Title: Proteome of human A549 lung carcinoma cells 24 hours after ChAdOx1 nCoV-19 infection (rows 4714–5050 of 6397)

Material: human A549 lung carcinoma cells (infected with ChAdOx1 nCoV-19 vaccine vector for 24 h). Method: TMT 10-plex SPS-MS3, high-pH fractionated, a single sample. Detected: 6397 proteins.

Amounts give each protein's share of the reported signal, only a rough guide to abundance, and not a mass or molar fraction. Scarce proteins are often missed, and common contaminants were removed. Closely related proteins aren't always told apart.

Trafficking protein particle complex subunit 1 (TRAPPC1) [Q9Y5R8]: 25 ppm; AMSH-like protease (STAMBPL1) [Q96FJ0]: 25 ppm; Hereditary hemochromatosis protein (HFE) [Q30201]: 25 ppm; AP-1 complex subunit sigma-1A (AP1S1) [P61966]: 25 ppm; Integrator complex subunit 8 (INTS8) [Q75QN2]: 25 ppm; Hypoxia-inducible factor 1-alpha inhibitor (HIF1AN) [Q9NWT6]: 25 ppm; Guanine nucleotide-binding protein subunit beta-4 (GNB4) [Q9HAV0]: 25 ppm; Sorting nexin-15 (SNX15) [Q9NRS6]: 25 ppm; Peptide-N(4)-(N-acetyl-beta-glucosaminyl)asparagine amidase (NGLY1) [Q96IV0]: 25 ppm; Zinc finger CCHC-type and RNA-binding motif-containing protein 1 (ZCRB1) [Q8TBF4]: 25 ppm; Thiamine-triphosphatase (THTPA) [Q9BU02]: 25 ppm; Protein JTB (JTB) [O76095]: 25 ppm; Galectin-3-binding protein (LGALS3BP) [Q08380]: 25 ppm; Ubiquitin carboxyl-terminal hydrolase 25 (USP25) [Q9UHP3]: 25 ppm.
Protein FAM89A (FAM89A) [Q96GI7]: 25 ppm; Katanin p60 ATPase-containing subunit A-like 1 (KATNAL1) [Q9BW62]: 25 ppm; BolA-like protein 1 (BOLA1) [Q9Y3E2]: 25 ppm; Tripartite motif-containing protein 5 (TRIM5) [Q9C035]: 25 ppm; Intraflagellar transport protein 56 (IFT56) [A0AVF1]: 25 ppm; Choline/ethanolamine transporter FLVCR1 (FLVCR1) [Q9Y5Y0]: 25 ppm; Thyroid transcription factor 1-associated protein 26 (CCDC59) [Q9P031]: 25 ppm; WD repeat domain-containing protein 83 (WDR83) [Q9BRX9]: 25 ppm; Protein GPR108 (GPR108) [Q9NPR9]: 25 ppm; Cytochrome b-245 chaperone 1 (CYBC1) [Q9BQA9]: 25 ppm; Macrophage-stimulating protein receptor (MST1R) [Q04912]: 24 ppm; SPARC-related modular calcium-binding protein 1 (SMOC1) [Q9H4F8]: 24 ppm; GPI ethanolamine phosphate transferase 2, catalytic subunit (PIGG) [Q5H8A4]: 24 ppm; Diacylglycerol kinase alpha (DGKA) [P23743]: 24 ppm.
PHD finger protein 20-like protein 1 (PHF20L1) [A8MW92]: 24 ppm; Succinate dehydrogenase assembly factor 4, mitochondrial (SDHAF4) [Q5VUM1]: 24 ppm; WD repeat domain phosphoinositide-interacting protein 4 (WDR45) [Q9Y484]: 24 ppm; Ankyrin repeat and SAM domain-containing protein 4B (ANKS4B) [Q8N8V4]: 24 ppm; POZ-, AT hook-, and zinc finger-containing protein 1 (PATZ1) [Q9HBE1]: 24 ppm; 52 kDa repressor of the inhibitor of the protein kinase (THAP12) [O43422]: 24 ppm; Roundabout homolog 1 (ROBO1) [Q9Y6N7]: 24 ppm; DNA polymerase epsilon subunit 4 (POLE4) [Q9NR33]: 24 ppm; V-type immunoglobulin domain-containing suppressor of T-cell activation (VSIR) [Q9H7M9]: 24 ppm; Nuclear factor of activated T-cells 5 (NFAT5) [O94916]: 24 ppm; Cytochrome c oxidase assembly factor 1 homolog (COA1) [Q9GZY4]: 24 ppm; Histone-lysine N-methyltransferase, H3 lysine-36 specific (NSD1) [Q96L73]: 24 ppm; TSC22 domain family protein 1 (TSC22D1) [Q15714]: 24 ppm; Heat shock protein beta-8 (HSPB8) [Q9UJY1]: 24 ppm.
Pre-mRNA-splicing factor 18 (PRPF18) [Q99633]: 24 ppm; Consortin (CNST) [Q6PJW8]: 24 ppm; Nucleolar protein 3 (NOL3) [O60936]: 24 ppm; Fibroblast growth factor 2 (FGF2) [P09038]: 24 ppm; ATP synthase mitochondrial F1 complex assembly factor 2 (ATPAF2) [Q8N5M1]: 24 ppm; Receptor for retinol uptake STRA6 (STRA6) [Q9BX79]: 24 ppm; Protoporphyrinogen oxidase (PPOX) [P50336]: 24 ppm; Mitogen-activated protein kinase kinase kinase 2 (MAP3K2) [Q9Y2U5]: 24 ppm; 40S small subunit processome assembly factor 1 (FSAF1) [Q8NDD1]: 24 ppm; FERM, ARHGEF and pleckstrin domain-containing protein 2 (FARP2) [O94887]: 24 ppm; Transmembrane protein 50A (TMEM50A) [O95807]: 24 ppm; Heparan-alpha-glucosaminide N-acetyltransferase (HGSNAT) [Q68CP4]: 24 ppm; Frizzled-7 (FZD7) [O75084]: 24 ppm; B-cell CLL/lymphoma 7 protein family member C (BCL7C) [Q8WUZ0]: 24 ppm.
AP-1 complex subunit gamma-like 2 (AP1G2) [O75843]: 24 ppm; UPF0461 protein C5orf24 (C5orf24) [Q7Z6I8]: 24 ppm; Sideroflexin-4 (SFXN4) [Q6P4A7]: 24 ppm; Glycosyltransferase 8 domain-containing protein 1 (GLT8D1) [Q68CQ7]: 24 ppm; Pentatricopeptide repeat-containing protein 2, mitochondrial (PTCD2) [Q8WV60]: 24 ppm; Ragulator complex protein LAMTOR1 (LAMTOR1) [Q6IAA8]: 24 ppm; Nicotinamide/nicotinic acid mononucleotide adenylyltransferase 1 (NMNAT1) [Q9HAN9]: 24 ppm; StAR-related lipid transfer protein 7, mitochondrial (STARD7) [Q9NQZ5]: 24 ppm; Transmembrane protein 192 (TMEM192) [Q8IY95]: 24 ppm; E3 ISG15--protein ligase HERC5 (HERC5) [Q9UII4]: 24 ppm; Autophagy-related protein 2 homolog A (ATG2A) [Q2TAZ0]: 24 ppm; Xyloside xylosyltransferase 1 (XXYLT1) [Q8NBI6]: 24 ppm; Branched-chain-amino-acid aminotransferase, cytosolic (BCAT1) [P54687]: 24 ppm; RUN and FYVE domain-containing protein 2 (RUFY2) [Q8WXA3]: 24 ppm.
Cytoplasmic protein NCK2 (NCK2) [O43639]: 24 ppm; Divergent protein kinase domain 1A (DIPK1A) [Q5T7M9]: 24 ppm; Mitogen-activated protein kinase kinase kinase 21 (MAP3K21) [Q5TCX8]: 24 ppm; UPF0449 protein C19orf25 (C19orf25) [Q9UFG5]: 24 ppm; Grancalcin (GCA) [P28676]: 24 ppm; Syndecan-4 (SDC4) [P31431]: 24 ppm; Stromal cell-derived factor 2 (SDF2) [Q99470]: 24 ppm; DNA-directed RNA polymerases I, II, and III subunit RPABC2 (POLR2F) [P61218]: 24 ppm; Condensin-2 complex subunit H2 (NCAPH2) [Q6IBW4]: 24 ppm; Deoxycytidylate deaminase (DCTD) [P32321]: 24 ppm; All trans-polyprenyl-diphosphate synthase PDSS2 (PDSS2) [Q86YH6]: 24 ppm; Phosphatidylinositol 5-phosphate 4-kinase type-2 alpha (PIP4K2A) [P48426]: 24 ppm; Bromodomain-containing protein 7 (BRD7) [Q9NPI1]: 24 ppm; Death-associated protein 1 (DAP) [P51397]: 24 ppm.
Nuclear respiratory factor 1 (NRF1) [Q16656]: 24 ppm; Ubiquitin carboxyl-terminal hydrolase 1 (USP1) [O94782]: 24 ppm; Chondroitin sulfate synthase 1 (CHSY1) [Q86X52]: 24 ppm; Pre-mRNA-splicing factor SYF2 (SYF2) [O95926]: 24 ppm; Scavenger receptor class A member 5 (SCARA5) [Q6ZMJ2]: 24 ppm; Cytoplasmic polyadenylation element-binding protein 4 (CPEB4) [Q17RY0]: 24 ppm; Synaptogyrin-2 (SYNGR2) [O43760]: 24 ppm; N-alpha-acetyltransferase 15, NatA auxiliary subunit (NAA15) [Q9BXJ9]: 24 ppm; Alpha-1,6-mannosyl-glycoprotein 2-beta-N-acetylglucosaminyltransferase (MGAT2) [Q10469]: 24 ppm; Zinc transporter 6 (SLC30A6) [Q6NXT4]: 24 ppm; Cyclin-D1-binding protein 1 (CCNDBP1) [O95273]: 23 ppm; E3 ubiquitin-protein ligase DTX3L (DTX3L) [Q8TDB6]: 23 ppm; Caspase activity and apoptosis inhibitor 1 (CAAP1) [Q9H8G2]: 23 ppm; Ribosomal oxygenase 1 (RIOX1) [Q9H6W3]: 23 ppm.
Exostosin-2 (EXT2) [Q93063]: 23 ppm; Pogo transposable element with KRAB domain (POGK) [Q9P215]: 23 ppm; Protein MIS12 homolog (MIS12) [Q9H081]: 23 ppm; Ankyrin repeat domain-containing protein SOWAHC (SOWAHC) [Q53LP3]: 23 ppm; Succinate dehydrogenase assembly factor 2, mitochondrial (SDHAF2) [Q9NX18]: 23 ppm; Transmembrane 4 L6 family member 4 (TM4SF4) [P48230]: 23 ppm; Syntaxin-16 (STX16) [O14662]: 23 ppm; ADP-ribosylation factor-binding protein GGA2 (GGA2) [Q9UJY4]: 23 ppm; F-box only protein 30 (FBXO30) [Q8TB52]: 23 ppm; tRNA 2'-phosphotransferase 1 (TRPT1) [Q86TN4]: 23 ppm; MICOS complex subunit MIC13 (MICOS13) [Q5XKP0]: 23 ppm; SKA complex subunit 1 (SKA1) [Q96BD8]: 23 ppm; Ectonucleotide pyrophosphatase/phosphodiesterase family member 1 (ENPP1) [P22413]: 23 ppm; (3R)-3-hydroxyacyl-CoA dehydrogenase (HSD17B8) [Q92506]: 23 ppm.
Retinoblastoma-like protein 1 (RBL1) [P28749]: 23 ppm; Methionine-R-sulfoxide reductase B2, mitochondrial (MSRB2) [Q9Y3D2]: 23 ppm; Serine protease HTRA2, mitochondrial (HTRA2) [O43464]: 23 ppm; Guanine nucleotide-binding protein G(I)/G(S)/G(O) subunit gamma-10 (GNG10) [P50151]: 23 ppm; Inhibitor of growth protein 4 (ING4) [Q9UNL4]: 23 ppm; STEAP1 protein (STEAP1) [Q9UHE8]: 23 ppm; Ubiquitin-ribosomal protein eL40 fusion protein (UBA52) [P62987]: 23 ppm; Cyclin-L1 (CCNL1) [Q9UK58]: 23 ppm; TLC domain-containing protein 1 (TLCD1) [Q96CP7]: 23 ppm; Protein zyg-11 homolog B (ZYG11B) [Q9C0D3]: 23 ppm; Histone-lysine N-methyltransferase SMYD3 (SMYD3) [Q9H7B4]: 23 ppm; Tumor necrosis factor receptor superfamily member 1A (TNFRSF1A) [P19438]: 23 ppm; Oxysterols receptor LXR-beta (NR1H2) [P55055]: 23 ppm; Lysyl oxidase homolog 2 (LOXL2) [Q9Y4K0]: 23 ppm.
MARVEL domain-containing protein 2 (MARVELD2) [Q8N4S9]: 23 ppm; Protein YIF1A (YIF1A) [O95070]: 23 ppm; NEDD4-like E3 ubiquitin-protein ligase WWP2 (WWP2) [O00308]: 23 ppm; Acyl-coenzyme A diphosphatase FITM2 (FITM2) [Q8N6M3]: 23 ppm; Uncharacterized protein KIAA2013 (KIAA2013) [Q8IYS2]: 23 ppm; Oxidation resistance protein 1 (OXR1) [Q8N573]: 23 ppm; Nucleotide sugar transporter SLC35D1 (SLC35D1) [Q9NTN3]: 23 ppm; Transport and Golgi organization protein 6 homolog (TANGO6) [Q9C0B7]: 23 ppm; Arf-GAP with SH3 domain, ANK repeat and PH domain-containing protein 2 (ASAP2) [O43150]: 23 ppm; tRNA (adenine(58)-N(1))-methyltransferase catalytic subunit TRMT61A (TRMT61A) [Q96FX7]: 23 ppm; U3 small nucleolar ribonucleoprotein protein IMP4 (IMP4) [Q96G21]: 23 ppm; UDP-N-acetylglucosamine transferase subunit ALG13 (ALG13) [Q9NP73]: 23 ppm; Receptor expression-enhancing protein 4 (REEP4) [Q9H6H4]: 23 ppm; Phosphatidylserine decarboxylase proenzyme, mitochondrial (PISD) [Q9UG56]: 23 ppm.
DnaJ homolog subfamily C member 30, mitochondrial (DNAJC30) [Q96LL9]: 23 ppm; KATNB1-like protein 1 (KATNBL1) [Q9H079]: 23 ppm; Protein YAE1 homolog (YAE1) [Q9NRH1]: 23 ppm; NEDD4-like E3 ubiquitin-protein ligase WWP1 (WWP1) [Q9H0M0]: 23 ppm; Ras association domain-containing protein 3 (RASSF3) [Q86WH2]: 23 ppm; Uroplakin-1b (UPK1B) [O75841]: 23 ppm; DGAT1/2-independent enzyme synthesizing storage lipids (TMEM68) [Q96MH6]: 23 ppm; tRNA-splicing endonuclease subunit Sen15 (TSEN15) [Q8WW01]: 23 ppm; Cell division cycle protein 20 homolog (CDC20) [Q12834]: 23 ppm; E3 ubiquitin-protein ligase SH3RF1 (SH3RF1) [Q7Z6J0]: 23 ppm; Peroxisomal ATPase PEX1 (PEX1) [O43933]: 23 ppm; Large ribosomal subunit protein mL43 (MRPL43) [Q8N983]: 23 ppm; Syntaxin-3 (STX3) [Q13277]: 23 ppm; Glucocorticoid modulatory element-binding protein 1 (GMEB1) [Q9Y692]: 23 ppm.
Serine/threonine-protein phosphatase 2B catalytic subunit beta isoform (PPP3CB) [P16298]: 23 ppm; Homer protein homolog 3 (HOMER3) [Q9NSC5]: 23 ppm; Protein sidekick-2 (SDK2) [Q58EX2]: 23 ppm; Zinc fingers and homeoboxes protein 2 (ZHX2) [Q9Y6X8]: 22 ppm; Receptor-type tyrosine-protein phosphatase S (PTPRS) [Q13332]: 22 ppm; Sialate O-acetylesterase (SIAE) [Q9HAT2]: 22 ppm; DNL-type zinc finger protein (DNLZ) [Q5SXM8]: 22 ppm; Gamma-tubulin complex component 4 (TUBGCP4) [Q9UGJ1]: 22 ppm; Ephrin-B1 (EFNB1) [P98172]: 22 ppm; Calmegin (CLGN) [O14967]: 22 ppm; Monoacylglycerol lipase ABHD6 (ABHD6) [Q9BV23]: 22 ppm; Multidrug and toxin extrusion protein 1 (SLC47A1) [Q96FL8]: 22 ppm; Rab-like protein 2B (RABL2B) [Q9UNT1]: 22 ppm; NADPH-dependent 3-demethoxyubiquinone 3-hydroxylase, mitochondrial (COQ7) [Q99807]: 22 ppm.
Little elongation complex subunit 1 (ICE1) [Q9Y2F5]: 22 ppm; Glutamine amidotransferase-like class 1 domain-containing protein 1 (GATD1) [Q8NB37]: 22 ppm; Formylglycine-generating enzyme (SUMF1) [Q8NBK3]: 22 ppm; ETS-related transcription factor Elf-1 (ELF1) [P32519]: 22 ppm; UDP-glucuronic acid decarboxylase 1 (UXS1) [Q8NBZ7]: 22 ppm; Disintegrin and metalloproteinase domain-containing protein 15 (ADAM15) [Q13444]: 22 ppm; Podocalyxin (PODXL) [O00592]: 22 ppm; Zinc finger MYM-type protein 2 (ZMYM2) [Q9UBW7]: 22 ppm; Protein Churchill (CHURC1) [Q8WUH1]: 22 ppm; E3 ubiquitin-protein ligase RNF167 (RNF167) [Q9H6Y7]: 22 ppm; Tuftelin (TUFT1) [Q9NNX1]: 22 ppm; Gamma-aminobutyric acid receptor-associated protein (GABARAP) [O95166]: 22 ppm; tRNA methyltransferase 10 homolog A (TRMT10A) [Q8TBZ6]: 22 ppm; Inositol-trisphosphate 3-kinase C (ITPKC) [Q96DU7]: 22 ppm.
Intraflagellar transport protein 52 homolog (IFT52) [Q9Y366]: 22 ppm; Atlastin-1 (ATL1) [Q8WXF7]: 22 ppm; Harmonin (USH1C) [Q9Y6N9]: 22 ppm; NAD-dependent protein deacetylase sirtuin-3, mitochondrial (SIRT3) [Q9NTG7]: 22 ppm; 1-acyl-sn-glycerol-3-phosphate acyltransferase alpha (AGPAT1) [Q99943]: 22 ppm; Suppressor of fused homolog (SUFU) [Q9UMX1]: 22 ppm; AP-4 complex accessory subunit RUSC2 (RUSC2) [Q8N2Y8]: 22 ppm; Fanconi anemia group G protein (FANCG) [O15287]: 22 ppm; Ras association domain-containing protein 7 (RASSF7) [Q02833]: 22 ppm; Dihydropyrimidinase-related protein 2 (DPYSL2) [Q16555]: 22 ppm; ER membrane protein complex subunit 6 (EMC6) [Q9BV81]: 22 ppm; Cystatin-C (CST3) [P01034]: 22 ppm; FHF complex subunit HOOK-interacting protein 2B (FHIP2B) [Q86V87]: 22 ppm; DNA ligase 4 (LIG4) [P49917]: 22 ppm.
Soluble lamin-associated protein of 75 kDa (FAM169A) [Q9Y6X4]: 22 ppm; Ubiquitin-like protein 7 (UBL7) [Q96S82]: 22 ppm; Unconventional myosin-Vc (MYO5C) [Q9NQX4]: 22 ppm; 1-phosphatidylinositol 3-phosphate 5-kinase (PIKFYVE) [Q9Y2I7]: 21 ppm; BH3-interacting domain death agonist (BID) [P55957]: 21 ppm; Phosphatidylinositol 4,5-bisphosphate 3-kinase catalytic subunit beta isoform (PIK3CB) [P42338]: 21 ppm; Cytosolic iron-sulfur assembly component 2B (CIAO2B) [Q9Y3D0]: 21 ppm; G-protein coupled receptor-associated protein LMBRD2 (LMBRD2) [Q68DH5]: 21 ppm; Zinc finger MIZ domain-containing protein 1 (ZMIZ1) [Q9ULJ6]: 21 ppm; Zinc finger protein 141 (ZNF141) [Q15928]: 21 ppm; Glutaryl-CoA dehydrogenase, mitochondrial (GCDH) [Q92947]: 21 ppm; Protein NCBP2AS2 (NCBP2AS2) [Q69YL0]: 21 ppm; Phosphatidylinositol 4,5-bisphosphate 3-kinase catalytic subunit alpha isoform (PIK3CA) [P42336]: 21 ppm; Fibroblast growth factor receptor 4 (FGFR4) [P22455]: 21 ppm.
Septin-5 (SEPTIN5) [Q99719]: 21 ppm; Trophoblast glycoprotein (TPBG) [Q13641]: 21 ppm; Transcription initiation factor TFIID subunit 9 (TAF9) [Q16594]: 21 ppm; Lactadherin (MFGE8) [Q08431]: 21 ppm; Interferon-related developmental regulator 1 (IFRD1) [O00458]: 21 ppm; Phospholipase D2 (PLD2) [O14939]: 21 ppm; Zinc transporter 7 (SLC30A7) [Q8NEW0]: 21 ppm; Segment polarity protein dishevelled homolog DVL-3 (DVL3) [Q92997]: 21 ppm; tRNA dimethylallyltransferase (TRIT1) [Q9H3H1]: 21 ppm; E3 SUMO-protein ligase NSE2 (NSMCE2) [Q96MF7]: 21 ppm; SWI/SNF complex subunit SMARCC2 (SMARCC2) [Q8TAQ2]: 21 ppm; 1-acyl-sn-glycerol-3-phosphate acyltransferase gamma (AGPAT3) [Q9NRZ7]: 21 ppm; Hepatocyte nuclear factor 3-beta (FOXA2) [Q9Y261]: 21 ppm; Keratin, type I cytoskeletal 19 (KRT19) [P08727]: 21 ppm.
Mitochondrial import inner membrane translocase subunit Tim22 (TIMM22) [Q9Y584]: 21 ppm; Biogenesis of lysosome-related organelles complex 1 subunit 5 (BLOC1S5) [Q8TDH9]: 21 ppm; Retinal rod rhodopsin-sensitive cGMP 3',5'-cyclic phosphodiesterase subunit delta (PDE6D) [O43924]: 21 ppm; Protein-tyrosine kinase 2-beta (PTK2B) [Q14289]: 21 ppm; Beta-1,4-glucuronyltransferase 1 (B4GAT1) [O43505]: 21 ppm; Transmembrane and coiled-coil domain-containing protein 3 (TMCO3) [Q6UWJ1]: 21 ppm; Endoplasmic reticulum protein SC65 (P3H4) [Q92791]: 21 ppm; Dihydropyrimidinase-related protein 5 (DPYSL5) [Q9BPU6]: 21 ppm; Mitochondrial outer membrane protein SLC25A46 (SLC25A46) [Q96AG3]: 21 ppm; Solute carrier family 2, facilitated glucose transporter member 3 (SLC2A3) [P11169]: 21 ppm; Mitochondrial tRNA-specific 2-thiouridylase 1 (TRMU) [O75648]: 21 ppm; Centrosome-associated protein CEP250 (CEP250) [Q9BV73]: 21 ppm; Piezo-type mechanosensitive ion channel component 1 (PIEZO1) [Q92508]: 21 ppm; Paraneoplastic antigen Ma2 (PNMA2) [Q9UL42]: 21 ppm.
ADP-ribosylation factor-like protein 8A (ARL8A) [Q96BM9]: 21 ppm; ADP-ribosylation factor-related protein 1 (ARFRP1) [Q13795]: 21 ppm; Bax inhibitor 1 (TMBIM6) [P55061]: 21 ppm; Rho guanine nucleotide exchange factor 40 (ARHGEF40) [Q8TER5]: 21 ppm; Intermembrane lipid transfer protein VPS13B (VPS13B) [Q7Z7G8]: 21 ppm; Kelch-like protein 5 (KLHL5) [Q96PQ7]: 21 ppm; EPM2A-interacting protein 1 (EPM2AIP1) [Q7L775]: 21 ppm; PAX-interacting protein 1 (PAXIP1) [Q6ZW49]: 21 ppm; Dual specificity tyrosine-phosphorylation-regulated kinase 1A (DYRK1A) [Q13627]: 21 ppm; Epiplakin (EPPK1) [P58107]: 21 ppm; Neugrin (NGRN) [Q9NPE2]: 21 ppm; Exportin-6 (XPO6) [Q96QU8]: 21 ppm; Vacuolar ATPase assembly protein VMA22 (VMA22) [Q96NT0]: 21 ppm; Cx9C motif-containing protein 4 (CMC4) [P56277]: 21 ppm.
Lymphocyte function-associated antigen 3 (CD58) [P19256]: 21 ppm; Cytosolic iron-sulfur assembly component 2A (CIAO2A) [Q9H5X1]: 21 ppm; Lambda-crystallin homolog (CRYL1) [Q9Y2S2]: 21 ppm; AN1-type zinc finger protein 1 (ZFAND1) [Q8TCF1]: 21 ppm; Peptidyl-tRNA hydrolase (PTRH1) [Q86Y79]: 21 ppm; Cyclin-dependent kinase 16 (CDK16) [Q00536]: 21 ppm; FAS-associated death domain protein (FADD) [Q13158]: 21 ppm; DDB1- and CUL4-associated factor 10 (DCAF10) [Q5QP82]: 21 ppm; B-cell lymphoma/leukemia 10 (BCL10) [O95999]: 20 ppm; Histone deacetylase 3 (HDAC3) [O15379]: 20 ppm; Transmembrane protein 185B (TMEM185B) [Q9H7F4]: 20 ppm; Protein phosphatase 1 regulatory subunit 14B (PPP1R14B) [Q96C90]: 20 ppm; Breakpoint cluster region protein (BCR) [P11274]: 20 ppm; Uncharacterized protein C6orf47 (C6orf47) [O95873]: 20 ppm.
Desumoylating isopeptidase 1 (DESI1) [Q6ICB0]: 20 ppm; WASH complex subunit 2A (WASHC2A) [Q641Q2]: 20 ppm; Tryptophan--tRNA ligase, mitochondrial (WARS2) [Q9UGM6]: 20 ppm; Microprocessor complex subunit DGCR8 (DGCR8) [Q8WYQ5]: 20 ppm; Mitochondrial import inner membrane translocase subunit Tim10 B (TIMM10B) [Q9Y5J6]: 20 ppm; Cell cycle checkpoint protein RAD1 (RAD1) [O60671]: 20 ppm; Cyclin-dependent kinase 11A (CDK11A) [Q9UQ88]: 20 ppm; E3 ubiquitin-protein ligase RNF123 (RNF123) [Q5XPI4]: 20 ppm; Genetic suppressor element 1 (GSE1) [Q14687]: 20 ppm; 2-oxoglutarate and iron-dependent oxygenase domain-containing protein 2 (OGFOD2) [Q6N063]: 20 ppm; Protein SCO2 homolog, mitochondrial (SCO2) [O43819]: 20 ppm; Lysine-specific demethylase 9 (RSBN1) [Q5VWQ0]: 20 ppm; Zinc finger protein RFP (TRIM27) [P14373]: 20 ppm; Acid sphingomyelinase-like phosphodiesterase 3b (SMPDL3B) [Q92485]: 20 ppm.
Mitochondrial amidoxime reducing component 2 (MTARC2) [Q969Z3]: 20 ppm; E3 ubiquitin-protein ligase RNF170 (RNF170) [Q96K19]: 20 ppm; CBP80/20-dependent translation initiation factor (CTIF) [O43310]: 20 ppm; Glycerophosphodiester phosphodiesterase 1 (GDE1) [Q9NZC3]: 20 ppm; Peroxisomal biogenesis factor 3 (PEX3) [P56589]: 20 ppm; Starch-binding domain-containing protein 1 (STBD1) [O95210]: 20 ppm; GATOR2 complex protein WDR59 (WDR59) [Q6PJI9]: 20 ppm; Krueppel-like factor 16 (KLF16) [Q9BXK1]: 20 ppm; Actin-binding protein WASF1 (WASF1) [Q92558]: 20 ppm; Endogenous Bornavirus-like nucleoprotein 2 (EBLN2) [Q6P2I7]: 20 ppm; RAC-gamma serine/threonine-protein kinase (AKT3) [Q9Y243]: 20 ppm; Kelch repeat and BTB domain-containing protein 4 (KBTBD4) [Q9NVX7]: 20 ppm; DNA helicase B (HELB) [Q8NG08]: 20 ppm; Endoribonuclease ZC3H12A (ZC3H12A) [Q5D1E8]: 20 ppm.
GRIP and coiled-coil domain-containing protein 1 (GCC1) [Q96CN9]: 20 ppm; Sterol regulatory element-binding protein 1 (SREBF1) [P36956]: 20 ppm; Interferon-stimulated 20 kDa exonuclease-like 2 (ISG20L2) [Q9H9L3]: 20 ppm; Small nuclear ribonucleoprotein Sm D1 (SNRPD1) [P62314]: 20 ppm; Cyclic GMP-AMP synthase (CGAS) [Q8N884]: 20 ppm; Tripeptidyl-peptidase 1 (TPP1) [O14773]: 20 ppm; Transcription factor Sp3 (SP3) [Q02447]: 20 ppm; Cotranscriptional regulator ARB2A (ARB2A) [Q8WUF8]: 20 ppm; Proton-coupled folate transporter (SLC46A1) [Q96NT5]: 20 ppm; Poly(A) polymerase gamma (PAPOLG) [Q9BWT3]: 20 ppm; Tetraspanin-3 (TSPAN3) [O60637]: 20 ppm; PITH domain-containing protein 1 (PITHD1) [Q9GZP4]: 20 ppm; Lipase maturation factor 2 (LMF2) [Q9BU23]: 20 ppm; Isochorismatase domain-containing protein 2 (ISOC2) [Q96AB3]: 20 ppm.
Transforming growth factor beta-2 proprotein (TGFB2) [P61812]: 20 ppm; Polyphosphoinositide phosphatase (FIG4) [Q92562]: 20 ppm; Prenylated Rab acceptor protein 1 (RABAC1) [Q9UI14]: 20 ppm; Centrosomal protein of 44 kDa (CEP44) [Q9C0F1]: 20 ppm; Isobutyryl-CoA dehydrogenase, mitochondrial (ACAD8) [Q9UKU7]: 20 ppm; BLOC-1-related complex subunit 6 (BORCS6) [Q96GS4]: 20 ppm; Oxysterol-binding protein-related protein 5 (OSBPL5) [Q9H0X9]: 20 ppm; Cyclic AMP-dependent transcription factor ATF-1 (ATF1) [P18846]: 20 ppm; Mediator of RNA polymerase II transcription subunit 31 (MED31) [Q9Y3C7]: 20 ppm; AF4/FMR2 family member 1 (AFF1) [P51825]: 20 ppm; Cerebellar degeneration-related protein 2-like (CDR2L) [Q86X02]: 20 ppm; Bridging integrator 3 (BIN3) [Q9NQY0]: 20 ppm; Ubiquitin carboxyl-terminal hydrolase MINDY-3 (MINDY3) [Q9H8M7]: 20 ppm; Tumor protein p63-regulated gene 1-like protein (TPRG1L) [Q5T0D9]: 20 ppm.
tRNA (cytosine(72)-C(5))-methyltransferase NSUN6 (NSUN6) [Q8TEA1]: 20 ppm; Bridge-like lipid transfer protein family member 3A (BLTP3A) [Q6BDS2]: 20 ppm; Myelin basic protein (MBP) [P02686]: 20 ppm; Glutaminyl-peptide cyclotransferase-like protein (QPCTL) [Q9NXS2]: 20 ppm; TERF1-interacting nuclear factor 2 (TINF2) [Q9BSI4]: 20 ppm; RNA-binding protein Nova-1 (NOVA1) [P51513]: 20 ppm; UPF0729 protein C18orf32 (C18orf32) [Q8TCD1]: 20 ppm; NCK-interacting protein with SH3 domain (NCKIPSD) [Q9NZQ3]: 20 ppm; Ankyrin repeat and IBR domain-containing protein 1 (ANKIB1) [Q9P2G1]: 20 ppm; CTD nuclear envelope phosphatase 1 (CTDNEP1) [O95476]: 20 ppm; Beta-1,3-glucosyltransferase (B3GLCT) [Q6Y288]: 20 ppm; Testis-specific Y-encoded-like protein 1 (TSPYL1) [Q9H0U9]: 19 ppm; Choline/ethanolaminephosphotransferase 1 (CEPT1) [Q9Y6K0]: 19 ppm; Protein FAM76B (FAM76B) [Q5HYJ3]: 19 ppm.
Inactive hydroxysteroid dehydrogenase-like protein 1 (HSDL1) [Q3SXM5]: 19 ppm.